# Mus musculus Notch3 Neurogenic locus notch homolog protein 3

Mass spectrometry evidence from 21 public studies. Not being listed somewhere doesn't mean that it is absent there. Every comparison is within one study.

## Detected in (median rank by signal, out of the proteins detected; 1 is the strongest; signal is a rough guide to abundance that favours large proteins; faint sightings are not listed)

blood plasma: no. 870 of 1700 (2 studies, 630 to 1100)
cerebrospinal fluid: no. 1400 of 2200 (3 studies, 1000 to 1700)
thoracic aorta: no. 2700 of 7900 (1 study)
glomeruli: no. 4100 of 9700 (1 study)
embryo head: no. 3700 of 7400 (1 study)
spinal cord stem cell cultures: no. 3200 of 4900 (1 study)
subcutaneous white adipose tissue: no. 4200 of 6100 (1 study)
gonadal adipose tissue: no. 4400 of 6400 (1 study)
subcutaneous adipose tissue: no. 5100 of 8700 (1 study)
lung: no. 4800 of 7700 (2 studies, 4100 to 5500)
glomerulus: no. 4700 of 7400 (2 studies, 4000 to 5500)
brown adipose tissue: no. 4900 of 7900 (1 study)
kidney glomerulus: no. 5200 of 8800 (1 study)
visceral adipose tissue: no. 5400 of 8700 (1 study)
posterior presomitic mesoderm: no. 5200 of 7800 (1 study)
somites: no. 5300 of 7800 (1 study)
anterior presomitic mesoderm: no. 5400 of 7800 (1 study)
brain: no. 6800 of 9900 (1 study)

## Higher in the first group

48 h of epiblast-like cell induction vs untreated, in mouse embryonic stem cells (E14TG2a) differentiated towards epiblast-like cells: 2× (n=4)
72 h of epiblast-like cell induction vs untreated, in mouse embryonic stem cells (E14TG2a) differentiated towards epiblast-like cells: 5.1× (n=4)
cold (5 °C) vs thermoneutral (30 °C), 3 weeks, in subcutaneous white adipose tissue of male C57BL/6J mice: 2.9× (n=5)

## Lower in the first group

oxaliplatin (50 uM, 48 h) vs vehicle, in cultured dorsal root ganglion explants of adult wild-type mice: 1.5× (n=4)
oxaliplatin (25 uM, 48 h) vs vehicle, in cultured dorsal root ganglion explants of adult wild-type mice: 1.6× (n=4)

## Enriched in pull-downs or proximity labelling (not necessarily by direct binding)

anti-IgLON5 antibody-induced IgLON5 cluster proximity labeling vs control IgG labeling, in primary hippocampal neurons from wild-type neonatal mice cultured to DIV12, biotinylated by antibody-guided proximity labeling: 2.9× (n=4)